**Hordenine**

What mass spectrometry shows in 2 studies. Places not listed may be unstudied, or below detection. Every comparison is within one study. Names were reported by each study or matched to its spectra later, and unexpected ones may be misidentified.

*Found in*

  head (Drosophila melanogaster)	1 study
  small intestine lumen (microbial community with Homo sapiens)	1 study
  stool (microbial community with Homo sapiens)	1 study